## Macaca mulatta CYB5B (Cytochrome b5 type B)

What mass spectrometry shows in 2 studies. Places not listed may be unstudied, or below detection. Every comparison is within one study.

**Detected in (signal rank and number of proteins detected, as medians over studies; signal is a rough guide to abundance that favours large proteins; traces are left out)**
- hippocampus  #820 of 5800 (1 study)
- supramarginal gyrus  #850 of 6200 (1 study)
- superior temporal gyrus  #850 of 6000 (1 study)
- frontal pole  #860 of 6000 (1 study)
- cecum  #990 of 6500 (1 study)
- hypothalamus  #1000 of 6100 (1 study)
- stomach  #1300 of 6600 (1 study)
- aortic arch  #1100 of 4800 (1 study)
- skeletal muscle  #750 of 2000 (1 study)
- kidney  #1300 of 5900 (1 study)
- ileocecum  #1200 of 5300 (1 study)
- pancreas  #1200 of 5300 (1 study)
- liver  #1200 of 4900 (1 study)
- ovary  #1200 of 4400 (1 study)
- thymus  #1500 of 6800 (1 study)
- heart  #1100 of 3300 (1 study)
- fallopian tube  #1600 of 6400 (1 study)
- pituitary gland  #1800 of 7200 (1 study)
- primary visual cortex  #750 of 1200 (1 study)
- duodenum  #1700 of 5900 (1 study)
- carotid artery  #1600 of 4500 (1 study)
- facial skin  #1400 of 3400 (1 study)
- spleen  #2000 of 6400 (1 study)
- lung  #2000 of 6200 (1 study)
- thyroid gland  #1800 of 5000 (1 study)
- uterus  #2000 of 4800 (1 study)
- femoral artery  #1800 of 3500 (1 study)